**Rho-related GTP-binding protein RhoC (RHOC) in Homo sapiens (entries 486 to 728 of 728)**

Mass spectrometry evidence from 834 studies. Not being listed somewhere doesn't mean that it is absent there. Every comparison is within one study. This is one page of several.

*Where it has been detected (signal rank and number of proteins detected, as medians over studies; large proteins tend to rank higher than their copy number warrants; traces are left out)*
- 293T cells (Homo sapiens with Severe acute respiratory syndrome coronavirus 2)	#5100 of 7600 (1 study)
- CD34+ hematopoietic stem/progenitor cells	#4900 of 7000 (1 study)
- RC-K8 cells	#5200 of 7800 (1 study)
- NCI-H660 cells	#5800 of 9500 (1 study)

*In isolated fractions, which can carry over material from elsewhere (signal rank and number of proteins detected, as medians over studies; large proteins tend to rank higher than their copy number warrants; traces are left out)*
- U2OS cells, mitochondria-enriched membranes	#78 of 3900 (1 study)
- glioma cells, extracellular vesicles	#48 of 980 (1 study)
- THP-1 macrophages, lipid droplets	#63 of 1600 (1 study)
- vascular smooth muscle cells, extracellular vesicles	#120 of 3900 (1 study)
- BJ fibroblasts, protein aggregates	#98 of 1500 (1 study)
- placental mesenchymal stromal cells, extracellular vesicles	#81 of 880 (1 study)
- MCF10A cells, extracellular vesicles	#100 of 1300 (2 studies, 49 to 150)
- MDA-MB-231 cells, extracellular vesicles	#100 of 1400 (4 studies, 71 to 160)
- brain microvascular endothelial cells, extracellular vesicles	#180 of 2900 (1 study)
- urine, extracellular vesicles	#150 of 1700 (3 studies, 110 to 360)
- HT-1197 cells, amyloid fraction	#140 of 1500 (1 study)
- umbilical vein endothelial cells, mitochondria	#200 of 2900 (1 study)
- 16HBE14o- cells, microvesicles	#240 of 3800 (1 study)
- 16HBE14o- cells, microvesicles (Homo sapiens with Mycobacteroides abscessus)	#280 of 4500 (1 study)
- HEK293 cells, soluble fraction	#280 of 4300 (1 study)
- MRC-5 cells, extracellular vesicles	#140 of 830 (1 study)
- NCCIT cells, membranes	#300 of 3400 (1 study)
- nasal epithelial cells, mucus	#340 of 4000 (1 study)
- cerebrospinal fluid, extracellular vesicles	#120 of 470 (1 study)
- iPSC-derived motor neurons, synaptosomes	#330 of 3300 (1 study)
- HPDE6-C7 cells, cell-derived extracellular matrix	#140 of 570 (1 study)
- seminal plasma, extracellular vesicles	#280 of 2200 (1 study)
- umbilical vein endothelial cells, mitochondria (Homo sapiens with Acinetobacter baumannii)	#310 of 2600 (1 study)
- virions (Human betaherpesvirus 5 with Homo sapiens)	#300 of 2300 (2 studies, 240 to 360)
- bronchial epithelial cells, mucus	#400 of 4000 (1 study)
- iPSC-derived astrocytes, extracellular vesicles	#390 of 3600 (1 study)
- MDA-MB-231 cells, membranes	#480 of 4300 (1 study)
- blood plasma, extracellular vesicles	#210 of 810 (3 studies, 190 to 280)
- cardiac progenitor cells, extracellular vesicles	#270 of 1300 (1 study)
- HEK293F cells, cytoplasm	#570 of 5700 (1 study)
- apoptotic bodies, extracellular vesicles	#360 of 2200 (1 study)
- iPSC-derived astrocytes, extracellular vesicles (Homo sapiens with JC polyomavirus)	#460 of 3600 (1 study)
- lung fibroblasts, extracellular matrix	#250 of 850 (1 study)
- aorta, whole extract	#300 of 1200 (1 study)
- MRC-5 cells, membranes	#450 of 2800 (1 study)
- MOLM-13 cells, mitochondria	#400 of 2100 (1 study)
- Expi293F cells, extracellular vesicles	#510 of 2900 (1 study)
- aorta, anion exchange late peak	#330 of 1200 (1 study)
- myoblasts, membranes	#540 of 3000 (1 study)
- LAPC-4 cells, extracellular vesicles	#770 of 5600 (1 study)
- PC-3 cells, membranes	#700 of 4600 (1 study)
- glioblastoma cells, mitochondria-associated membranes	#940 of 7500 (1 study)
- KU812 cells, RNA-binding proteome	#410 of 1400 (1 study)
- MDA-MB-231 cells, cytosol	#740 of 4200 (1 study)
- MCF7 cells, extracellular vesicles	#610 of 2600 (1 study)
- fibroblasts, mitochondria-enriched membranes	#660 of 3100 (1 study)
- HIPEC cells, extracellular vesicles	#590 of 2200 (1 study)
- HEK293T cells, lysosomes	#680 of 2600 (1 study)
- A549 cells, late endosomes (Homo sapiens with Influenza A virus)	#1200 of 7200 (1 study)
- HIPEC cells, extracellular vesicles (Homo sapiens with Human betaherpesvirus 5)	#670 of 2300 (1 study)
- MDA-MB-231 cells, nucleus	#960 of 4600 (1 study)
- pancreatic cancer cell lines, cell surface	#930 of 3600 (1 study)
- IMR-90 cells, soluble fraction	#1400 of 7100 (1 study)
- Jurkat cells, extracellular vesicles	#1100 of 4100 (2 studies, 1000 to 1100)
- A549 cells, early endosomes (Homo sapiens with Influenza A virus)	#1600 of 7400 (1 study)
- cerebral cortex, microvessels	#1500 of 6100 (1 study)
- fibroblasts, cytosol	#1600 of 6100 (1 study)
- fibroblasts, cytosol (Homo sapiens with Murine respirovirus)	#1700 of 5900 (1 study)
- IMR-90 cells, insoluble fraction	#2100 of 7300 (1 study)

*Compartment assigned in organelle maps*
- cytoplasm (UniProt gives cell membrane and cleavage furrow)	MRC-5 cells, fibroblasts
- cytosol (UniProt gives cell membrane and cleavage furrow)	HFFF2 cells, HEK293 cells, SGBS adipocytes, A549 cells

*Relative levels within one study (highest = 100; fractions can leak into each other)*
- HBMEC/ciB cells plasma membrane 100, HBMEC/ciB cells crude membranes 65, hCMEC/D3 cells plasma membrane 64, hCMEC/D3 cells crude membranes 41
- HCC70 cells 100, MCF7 cells 67, HCC1954 cells 63, HCC1569 cells 63, down to HCC1187 cells 28
- MDA-MB-157 cells 100, HCC38 cells 99, SUM149PT cells 80, BT-20 cells 76, down to CAL-51 cells 31
- hepatic stellate cells 100, liver sinusoidal endothelial cells 100, hepatocytes 19, Kupffer cells 5
- foreskin fibroblasts 100, induced pluripotent stem cells 28, embryoid bodies 28
- foreskin fibroblasts 100, embryoid bodies 34, embryonic stem cells 31
- foreskin fibroblasts 100, embryoid bodies 44, embryonic stem cells 19
- TALL-104 cells 100, CCRF-HSB-2 cells 66, BE-13 cells 46, COG-LL-332h cells 42, down to MHH-CALL-3 cells 9
- SU.86.86 cells 100, KYSE-270 cells 24, TT cells 21, COR-L24 cells 7
- SNU-387 cells 100, HLE cells 54, PH5CH hepatocytes 53, HLF cells 46, down to Hep3B cells 8
- A431 cells 100, LPS141 cells 68, NCI-H2030 cells 57, SK-MEL-2 cells 56, down to Jurkat cells 17
- HPAC cells 100, MIA PaCa-2 cells 88, AsPC-1 cells 73, Panc 10.05 cells 60, down to SW1990 cells 17
- SNU-387 cells 100, HLE cells 55, PH5CH cells 53, HLF cells 46, down to Hep3B cells 9
- fractions of blood plasma: extracellular vesicles 100
- PANC-1 and stellate cell co-culture 100, PANC-1 cells 97, pancreatic stellate cells 39

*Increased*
- human A549 cells | PR8 wild-type influenza A virus infection vs mock | 1.6× (n=6)
- human A549 cells | PR8 virus with NS1 F103/M106 infection vs mock | 1.7× (n=6)
- human A673 Ewing sarcoma cells with doxycycline-inducible EWSR1-FLI1 shRNA | doxycycline-induced EWSR1-FLI1 knockdown vs untreated | 1.9× (n=3)
- human ASC/TERT1 adipose-derived mesenchymal stem cells carrying an empty vector | osteogenic induction for 14 days vs growth medium (day 0), mock control cells | 1.7× (n=3)
- human CD4+ T cells infected in vitro with wild-type HIV-1 | tazemetostat vs DMSO, wild-type HIV-1 infection | 2.2× (n=6)
- differentiated epithelial cells of human colon organoids grown in vitro vs stem cells of human colon organoids grown in vitro | differentiated cells vs stem cells | 1.9× (n=3)
- conditioned medium of human DiFi colorectal cancer cells | 3D bioreactor vs 2D plate culture, exomeres | quantified only in Exomere 3D (n=3)
- embryoid bodies differentiated from human HS980 embryonic stem cells vs human HS980 embryonic stem cells | embryoid body differentiation vs undifferentiated stem cells | 2.3× (n=3)
- human EW-22 Ewing sarcoma cells with doxycycline-inducible EWSR1-FLI1 shRNA | doxycycline-induced EWSR1-FLI1 knockdown vs untreated | 1.8× (n=3)
- human EW-3 Ewing sarcoma cells with doxycycline-inducible EWSR1-ERG shRNA | doxycycline-induced EWSR1-ERG knockdown vs untreated | 1.6× (n=3)
- human EW-7 Ewing sarcoma cells with doxycycline-inducible EWSR1-FLI1 shRNA | doxycycline-induced EWSR1-FLI1 knockdown vs untreated | 1.8× (n=3)
- human GSC456 glioblastoma stem cells | YRDC knockdown vs control knockdown, both in high threonine medium | 1.3× (n=4)
- human HCCLM3 hepatocellular carcinoma cells | TGFB1 (10 ng/mL, 48 h) vs untreated | 1.8× (n=3)
- human HEK293 cells | FLAG-UPF3A overexpression vs wild type | quantified only in UPF3A overexpression (n=4)
- mitoplasts from human HEK293 cells | ATPAF1, ATPAF2 and FMC1 triple knockout vs wild type | 1.5× (n=2)
- human HEK293T cells | chronic heat stress 39 °C for 4 days vs 37 °C, wild type | 1.7× (n=3)
- human HEK293T cells | chronic heat stress 39 °C for 4 days vs 37 °C, Hsp90α knockout | 2.8× (n=3)
- human HEK293T cells | chronic heat stress 39 °C for 4 days vs 37 °C, Hsp90β knockout | 2.2× (n=3)
- human induced pluripotent stem cells undergoing hepatogenic differentiation | day 12 of hepatogenic differentiation vs day 0 undifferentiated | 7.4× (n=4)
- human induced pluripotent stem cells undergoing hepatogenic differentiation | day 12 of HC3X differentiation vs day 0 undifferentiated | 7.8× (n=4)
- human induced pluripotent stem cells undergoing hepatogenic differentiation | day 20 of HC3X differentiation vs day 0 undifferentiated | 7.3× (n=4)
- human HL-60 acute myeloid leukemia cells | venetoclax-azacitidine resistant subline vs parental | 3.6× (n=4)
- human HT-1080 cells | PSTK knockout vs wild type, both treated with BSO | 1.5× (n=5)
- NP-40-soluble fraction of human IMR90 lung fibroblasts | replicative senescent vs proliferative, both ATP-supplemented | 2.1× (n=4)
- induced hepatocytes differentiated from human iPSCs in culture vs human induced pluripotent stem cells | induced hepatocytes vs iPSCs, both control | 5× (n=5)
- human hiPSC-derived Ngn2-induced neurons vs human hiPSCs | Ngn2-induced neurons (18 days) vs hiPSCs | quantified only in iN neurons (n=2)
- H9 human embryonic stem cells differentiating into induced neurons by NGN2 induction | day 2 vs day 0 of neuronal differentiation | 1.6× (n=2)
- H9 human embryonic stem cells differentiating into induced neurons by NGN2 induction | day 4 vs day 0 of neuronal differentiation | 1.7× (n=2)
- H9 human embryonic stem cells differentiating into induced neurons by NGN2 induction | day 6 vs day 0 of neuronal differentiation | 1.5× (n=2)
- H9 human embryonic stem cells differentiating into induced neurons by NGN2 induction | day 8 vs day 0 of neuronal differentiation | 2× (n=2); this study has 3 more such comparisons
- human iPSC-derived cardiomyocytes | day 60 vs day 5 of maturation, wild type | 3.1× (n=3)
- human iPSC-derived cardiomyocytes | day 60 vs day 5 of maturation, cTnC D65A mutant | 4.3× (n=3)
- human induced pluripotent stem cells differentiated into keratinocytes in culture | day 17 of differentiation vs day 0 | 8.8× (n=5)
- human KOLF2.1J iPSCs differentiated into neurons in culture | day 7 of neuronal differentiation vs undifferentiated iPSCs | 1.5× (n=5)
- human KOLF2.1J iPSCs differentiated into neurons in culture | day 14 of neuronal differentiation vs undifferentiated iPSCs | 1.5× (n=5)
- human KOLF2.1J iPSCs differentiated into neurons in culture | day 28 of neuronal differentiation vs undifferentiated iPSCs | 1.7× (n=5)
- human Ff-I01 iPSCs differentiated into hepatocyte-like cells in 2D culture | day 4 of differentiation vs day 0 iPSCs | 4× (n=2)
- human Ff-I01 iPSCs differentiated into hepatocyte-like cells in 2D culture | day 7 of differentiation vs day 0 iPSCs | 4.3× (n=3)
- human Ff-I01 iPSCs differentiated into hepatocyte-like cells in 2D culture | day 9 of differentiation vs day 0 iPSCs | 5× (n=3)
- human Ff-I01 iPSCs differentiated into hepatocyte-like cells in 2D culture | day 11 of differentiation vs day 0 iPSCs | 6.4× (n=3); this study has 3 more such comparisons
- human jejunal enteroids derived from adult stem cells | basal-out suspension culture vs Matrigel culture, both in differentiation medium for 6 days | 1.9× (n=4)
- human jejunal enteroids derived from adult stem cells | apical-out suspension culture vs Matrigel culture, both in differentiation medium for 6 days | 1.9× (n=4)
- human JeKo-1 mantle cell lymphoma cells with CRISPR activation | CTL019 CAR-T cells (3 days) vs no CAR-T cells, non-targeting control | 1.8× (n=3)
- human JMSU1 bladder cancer cells | erdafitinib-resistant vs parental | 1.6× (n=3)
- human K029A melanoma cells | pitavastatin (24 h) vs DMSO, in BRAF-inhibitor resistant cells | 1.4× (n=3)
- human K562 cells with SNORD98 gene inactivated | PMA vs untreated, in SNORD98-inactivated cells | 2.4× (n=4)
- RIPA-soluble protein fraction of human liver tissue | severe alcohol-related hepatitis vs healthy liver | 1.8× (n=11)
- RIPA-insoluble protein fraction of human liver tissue | severe alcohol-related hepatitis vs healthy liver | 2× (n=11)
- human LUHMES cells differentiated towards neurons in culture | day 15 of differentiation vs day 0, wild type | 15× (n=3)
- human MCF10A cells | TGF-β1 (10 days) vs untreated | 1.6× (n=2)
- human MCF-7 breast cancer cells FACS-sorted from 3D spheroids | co-culture with neural progenitor cells vs spheroids alone | 1.3× (n=4)
- human MCF7 breast cancer cells | long-term estrogen-deprived (LTED) vs parental, both serum-starved and unstimulated | 2.8× (n=3)
- human MCF7 breast cancer cells | tamoxifen-resistant (TAMR) vs parental, both serum-starved and unstimulated | 1.7× (n=3)
- human MCF7 breast cancer cells | long-term estrogen-deprived (LTED) cells in their own estrogen-free medium vs parental cells in normal medium | 2.4× (n=3)
- human MCF7 breast cancer cells | long-term estrogen deprivation vs parental regular medium | 1.7× (n=3)
- human MDA-MB-231 breast cancer cells | NEDD4 siRNA knockdown vs control siRNA | 1.5× (n=3)
- human MDA-MB-231 breast cancer cells | palbociclib (7 days) vs DMSO, in serum-containing medium | 1.7× (n=2)
- human MDA-MB-231 breast cancer cells | palbociclib (7 days) vs DMSO, serum-free medium for the last 24 h | 1.6× (n=3)
- human MHH-ES-1 Ewing sarcoma cells with doxycycline-inducible EWSR1-FLI1 shRNA | doxycycline-induced EWSR1-FLI1 knockdown vs untreated | 1.6× (n=3)
- extracellular vesicles secreted by human MOLM-14 acute myeloid leukemia cells | 100 nM crenolanib vs DMSO control | 1.4× (n=3)
- extracellular vesicles secreted by human MOLM-14 acute myeloid leukemia cells | 10 nM crenolanib plus 50 nM HPI-1 vs DMSO control | 1.3× (n=3)
- in vitro polarized macrophages derived from blood monocytes of healthy donors | M1 polarization (LPS + IFN-gamma) vs M2 polarization (IL-4 + IL-13) | 1.7× (n=3)
- human NCI-H510 small cell lung cancer cells with doxycycline-inducible ONECUT2 | ONECUT2 induction with doxycycline vs uninduced | 1.7× (n=4)
- human PC3 prostate cancer cells vs human RWPE-1 benign prostate epithelial cells | PC3 prostate cancer cells vs benign RWPE-1 cells, both in MEM | 2.5× (n=3)
- human RD-ES Ewing sarcoma cells with doxycycline-inducible EWSR1-FLI1 shRNA | doxycycline-induced EWSR1-FLI1 knockdown vs untreated | 2.2× (n=3)
- human ReNcell neural stem cells differentiated into neurons | day 3 vs day 0 of neuronal induction, 2D culture | 1.5× (n=2)
- human ReNcell neural stem cells differentiated into neurons | day 8 vs day 0 of neuronal induction, 2D culture | 1.8× (n=2)
- human ReNcell neural stem cells differentiated into neurons | day 18 vs day 0 of neuronal induction, 2D culture | 1.9× (n=2)
- human ReNcell neural stem cells differentiated into neurons | day 8 vs day 0 of neuronal induction, 3D culture | 1.4× (n=2)
- human ReNcell neural stem cells differentiated into neurons | day 18 vs day 0 of neuronal induction, 3D culture | 1.5× (n=2)
- human induced pluripotent stem cell-derived retinal pigment epithelium monolayers | 12 h after enzymatic dissociation vs undissociated monolayer | 1.5× (n=3)
- human induced pluripotent stem cell-derived retinal pigment epithelium monolayers | 48 h after enzymatic dissociation vs undissociated monolayer | 1.9× (n=3)
- human SH-SY5Y neuroblastoma cells | differentiated vs undifferentiated, wild type | 2.2× (n=3)
- human SH-SY5Y neuroblastoma cells | retinoic acid in 10% FBS for 6 days vs undifferentiated | 2.1× (n=3)
- human SH-SY5Y neuroblastoma cells | retinoic acid then retinoic acid plus TPA in 10% FBS for 6 days vs undifferentiated | 3.2× (n=3)
- human SH-SY5Y neuroblastoma cells | retinoic acid in 3% FBS for 6 days vs undifferentiated | 2.2× (n=3)
- human SH-SY5Y neuroblastoma cells | retinoic acid then retinoic acid plus TPA in 3% FBS for 6 days vs undifferentiated | 2.6× (n=3)
- human SUM159 breast cancer cells | MZ1-resistant vs parental | 1.8× (n=4)
- human THP-1 cells | Semliki Forest virus infection vs mock | 6.3× (n=4)
- human U1 promonocytic cells latently infected with HIV-1 | prostratin vs untreated | 1.8× (n=3)
- human U1 promonocytic cells latently infected with HIV-1 | DON vs untreated | 1.5× (n=3)
- human U1 promonocytic cells latently infected with HIV-1 | DON plus prostratin vs untreated | 1.9× (n=3)
- extracellular vesicles from human U266 multiple myeloma cells vs extracellular vesicles from human MM.1s multiple myeloma cells | U266 EVs vs MM.1s EVs | 14× (n=3)
- human U937 promonocytic cells | DON plus prostratin vs untreated | 1.3× (n=3)
- urothelial bladder cancer tissue from patients | stage T2-T3 grade 3 vs stage Ta grade 1 tumours | 7× (n=6)
- laser-microdissected formalin-fixed post-mortem human brain tissue | MS chronic inactive lesion vs control white matter | 7.7× (n=3)
- human WPMY-1 prostate stromal cells | miR-141 overexpression vs scrambled control | 1.7× (n=3)

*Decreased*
- human Calu-3 lung adenocarcinoma cells | ancestral SARS-CoV-2 (7 days) vs not infected | 1.6× (n=3)
- human Calu-3 lung adenocarcinoma cells | alpha variant SARS-CoV-2 (7 days) vs not infected | 1.4× (n=3)
- conditioned basal media from primary human coronary artery smooth muscle cells | wild-type anastellin (30 µM, 24 h) vs untreated | 3.1× (n=3)
- conditioned basal media from primary human coronary artery smooth muscle cells | L37AY40A mutant anastellin (30 µM, 24 h) vs untreated | 3.8× (n=3)
- normal human dermal fibroblasts cultured in vitro | conversion into adipocyte-like cells vs non-converted fibroblasts | 1.9× (n=6)
- human neural stem cells differentiated in culture for 14 days vs human neural stem cells in culture | 14 days of differentiation (PBS) vs undifferentiated | 2.1× (n=3)
- human neocortex-derived neuroepithelial stem cell cultures | 30 days of differentiation vs undifferentiated stem cells | 2.1× (n=3)
- human neocortex-derived neuroepithelial stem cell cultures | 60 days of differentiation vs undifferentiated stem cells | 2.5× (n=3)
- human neocortex-derived neuroepithelial stem cell cultures | 90 days of differentiation vs undifferentiated stem cells | 2× (n=3)
- microdissected parenchymal regions of pancreas from pancreatic ductal adenocarcinoma patients | neoplastic parenchyma vs histologically healthy acinar parenchyma | 6.2× (n=9)
- secreted proteins in serum-free conditioned medium of human HS-5 bone marrow stromal cells | LYN knockout vs wild type | quantified only in LYN WT (n=3)
- human HT-29 colorectal adenocarcinoma cells | 25 µM mitragynine (24 h) vs DMSO vehicle | 1.8× (n=5)
- human HT-29 colorectal adenocarcinoma cells | 50 µM mitragynine (24 h) vs DMSO vehicle | 1.7× (n=5)
- proliferative early-passage human IMR90 lung fibroblasts | hydrogen peroxide (2 h, lysed 24 h later) vs untreated | 1.9× (n=3)
- day-12 induced neurons derived from human H9 embryonic stem cells | Torin vs untreated, in quintuple ER-phagy receptor knockout | 1.8× (n=3)
- human H9 embryonic stem cell-derived induced neurons at day 12 of differentiation | FAM134C-GFP rescue vs double knockout without rescue | 1.5× (n=3)
- human induced pluripotent stem cells 201B7 vs human dermal fibroblasts HDF1388 in culture | iPSC 201B7 vs parental dermal fibroblasts | 8.1× (n=3)
- small extracellular vesicles from the supernatant of human iPSC-derived astrocytes | JC polyomavirus infection (day 14) vs mock infection | 1.6× (n=4)
- small extracellular vesicles from the supernatant of human iPSC-derived astrocytes | JC polyomavirus infection (day 28) vs mock infection | 1.8× (n=4)
- human induced pluripotent stem cells differentiated into keratinocytes in culture | passage 0 vs day 17 of differentiation | 1.9× (n=5)
- human JeKo-1 mantle cell lymphoma cells with CRISPR activation | RNF19B activation vs non-targeting control, both after CTL019 CAR-T cells | 2.7× (n=3)
- human K029A melanoma cells | pitavastatin plus GGPP vs pitavastatin alone, in BRAF-inhibitor resistant cells | 1.3× (n=3)
- early-stage non-small cell lung cancer tumours | large cell neuroendocrine carcinoma vs adenocarcinoma | 1.4× (n=10)
- human MDA-MB-231 triple-negative breast cancer cells | cisplatin-resistant vs cisplatin-sensitive | 2.7× (n=3)
- human MDA-MB-231 breast cancer cells | actinomycin D (18 h) vs untreated | 1.5× (n=5)
- primary human myotubes differentiated in culture from skeletal muscle myoblasts in serum-free medium | day 10 vs day 1 of differentiation, without IGF1 | 1.9× (n=4)
- primary human myotubes differentiated in culture from skeletal muscle myoblasts in serum-free medium | day 10 vs day 1 of differentiation, with IGF1 | 2× (n=4)
- in vitro differentiated human SGBS adipocytes | rosiglitazone vs DMSO (8 days) | 1.8× (n=3)
- PMA-differentiated human THP-1 macrophages | MVA infection with cytosine arabinoside (12 h) vs mock-infected (12 h) | 1.4× (n=2)

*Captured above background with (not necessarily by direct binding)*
- anti-HA immunoprecipitates from human ARPE19 cells with doxycycline-inducible CLN3-HA | CLN3-HA pull-down in complete medium vs control pull-down | 3× (n=3)
- anti-HA immunoprecipitates from human ARPE19 cells with doxycycline-inducible CLN3-HA | CLN3-HA pull-down under starvation vs control pull-down | 2.7× (n=3)
- neutravidin pull-downs of clicked probe-labeled proteins from human epithelial cancer cells | x-alk-TA probe with UV vs without UV | 2.9× (n=4)
- streptavidin pull-downs of biotinylated proteins from human MRC-5/hTERT lung fibroblasts expressing TurboID fusions | IFNAR1-TurboID vs Lyn11-GFP-TurboID, both with IFN-α2 for 60 min | quantified only in IFNAR1 60 min (n=3)
- streptavidin pull-downs from patient-derived glioblastoma culture U3017MG | surface-biotinylated capture vs control capture, hypoxia | quantified only in Surface hypoxia (n=3)
- streptavidin pull-downs from patient-derived glioblastoma culture U3017MG | endocytosed biotinylated capture vs control capture, hypoxia | quantified only in Endocytosed hypoxia (n=3)
- biotin-azide Neutravidin pull-downs of photo-crosslinked probe-labelled proteins from human SJSA-1 cells | OB-b3 probe (1 µM) vs null probe (20 µM) | quantified only in OB-b3 probe (n=4)
- biotin-azide Neutravidin pull-downs of photo-crosslinked probe-labelled proteins from human SJSA-1 cells | OP-1 probe (10 µM) vs null probe (20 µM) | quantified only in OP-1 probe (n=4)
- biotin-azide Neutravidin pull-downs of photo-crosslinked probe-labelled proteins from human SJSA-1 cells | PP-2 probe (5 µM) vs null probe (20 µM) | quantified only in PP-2 probe (n=4)
- biotin-neutravidin enrichments of photo-crosslinked, clicked proteins from human SJSA-1 osteosarcoma cells | probe PP-2 vs parent compound without probe | 2.3× (n=4)
- StcE E447D mucin pull-downs from human SK-BR-3 breast cancer cell lysate vs human SK-BR-3 breast cancer cell lysate | StcE E447D pull-down vs unenriched lysate | 14× (n=3)
- streptavidin pull-downs of biotinylated proteins from human umbilical vein endothelial cells (HUVEC) | Rab27a-APEX2 pull-down vs NES-APEX2 pull-down | 2.7× (n=3)
- streptavidin pull-downs of biotinylated proteins from human umbilical vein endothelial cells (HUVEC) | Rab3b-APEX2 pull-down vs NES-APEX2 pull-down | 3× (n=3)

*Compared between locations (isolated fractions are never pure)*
- Homo sapiens A549 cells | late vs early endosomes, infected without amphotericin B | 1.5× higher (n=3)
- Homo sapiens cardiac progenitor cells extracellular vesicles | P1 subpopulation vs unfractionated bulk sEVs | 2.5× higher (n=4)
- Homo sapiens cardiac progenitor cells extracellular vesicles | P3 subpopulation vs unfractionated bulk sEVs | 2.3× lower (n=4)
- small extracellular vesicles from human cardiac progenitor cell cultures, SEC-separated | P1 vs P2 subpopulation | 3.9× higher (n=4)
- FACS-sorted T cell populations from peripheral blood of healthy adult volunteers | MAIT cells vs non-MAIT CD3+ T cells | quantified only in MAIT cells (n=3)
- cortical brain tissue of healthy adult humans | isolated cerebral vessels vs bulk cortical tissue | 16× higher (n=4)
- conditioned medium of human DiFi colorectal cancer cells | exomeres vs extracellular vesicle pellet, 2D culture | quantified only in EV pellet 2D (n=3)
- conditioned medium of human DiFi colorectal cancer cells | supermeres vs extracellular vesicle pellet, 2D culture | 12× lower (n=3)
- conditioned medium of human DiFi colorectal cancer cells | supermeres vs extracellular vesicle pellet, 3D culture | quantified only in EV pellet 3D (n=3)
- conditioned medium of human DiFi colorectal cancer cells grown in a 3D hollow-fiber bioreactor | heavy EVs vs small EVs | 18× lower (n=4)
- conditioned medium of human DiFi colorectal cancer cells grown in a 3D hollow-fiber bioreactor | non-vesicular fraction vs small EVs | quantified only in Small EVs (n=4)
- Homo sapiens | fibroblasts vs embryonic stem cells | 5.7× higher (n=3)
- Homo sapiens | fibroblasts vs iPSCs | 3.5× higher (n=3)
- Homo sapiens | foreskin fibroblasts vs H9 embryonic stem cells | 3.2× higher (n=3)
- Homo sapiens | foreskin fibroblasts vs HS980 embryonic stem cells | 5.2× higher (n=3)
- Homo sapiens plasma membrane | HBMEC/ciB vs hCMEC/D3 plasma membrane | 1.6× higher (n=3)
- Homo sapiens | immortalized HCMEC/D3 cells vs primary HBMVEC | 2.1× lower (n=3)
- Homo sapiens HEK293F cells | nuclear fraction vs cytoplasmic fraction | 15× lower (n=4)
- Homo sapiens | hepatic stellate cells vs hepatocytes | 5.4× higher (n=3)
- Homo sapiens | HepG2 cells vs PH5CH hepatocytes | 2.8× lower (n=3)
- Homo sapiens | HT-29 cells vs iPSCs | 1.5× higher (n=3)
- sorted cells of the IDH1-mutant astrocytoma-derived line LGG275 after growth factor withdrawal | CD44-negative GLAST-negative oligodendrocyte-like cells vs CD44-positive GLAST-positive astrocyte-like cells | 1.8× lower (n=3)
- Homo sapiens | liver sinusoidal endothelial cells vs hepatocytes | 4.2× higher (n=3)
- serum-free conditioned medium of human MRC5 lung fibroblasts | extracellular vesicle fraction vs soluble factor fraction | 1.7× higher (n=5)
- Homo sapiens | hSYN1::dTomato+ neurons vs SOX2::EGFP+ progenitors at day 60 | 1.5× lower (n=3)
- Homo sapiens | hSYN1::dTomato+ neurons vs SOX2::EGFP+ progenitors at day 90 | 2.1× lower (n=3)
- Homo sapiens | hSYN1::dTomato+ neurons vs SOX2::EGFP+ progenitors at day 120 | 1.6× lower (n=3)
- Homo sapiens | RKO cells vs iPSCs | 1.4× higher (n=3)
- human SW480 colorectal cancer cells | small extracellular vesicles vs cell lysate | quantified only in SW480 sEV (n=3)
- human SW620 colorectal cancer cells | small extracellular vesicles vs cell lysate | quantified only in SW620 sEV (n=3)
- human SW620 colorectal cancer cells | large extracellular vesicles vs cell lysate | quantified only in SW620 lEV (n=3)

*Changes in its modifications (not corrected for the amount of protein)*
- K162 ubiquitylation (GlyGly on lysine) (P08134): left atrial appendage tissue of patients undergoing cardiac valve surgery | atrial fibrillation vs sinus rhythm | 1.6× higher (n=3)
- S152 phosphorylation (P08134): human cardiac myocytes (HCM) in culture | 10% serum (10 min) vs untreated | 35× lower (n=4)
- S152 phosphorylation (P08134): human MCF7 breast cancer cells | long-term estrogen-deprived (LTED) vs parental, both serum-starved and unstimulated | 18× higher (n=3)